JEQ12_002762 (Keratin, type I cytoskeletal 19), Ovis aries [A0A836A0X2]

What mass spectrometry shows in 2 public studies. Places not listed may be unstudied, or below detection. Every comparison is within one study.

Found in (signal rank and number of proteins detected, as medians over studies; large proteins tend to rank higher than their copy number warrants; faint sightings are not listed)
liver — #530 of 4800 (1 study)

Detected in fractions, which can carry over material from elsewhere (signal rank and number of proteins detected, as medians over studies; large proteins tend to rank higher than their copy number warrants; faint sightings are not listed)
amniotic epithelial cells, microvesicle-depleted culture medium — #100 of 2100 (1 study)
amniotic epithelial cells, culture medium — #200 of 2400 (1 study)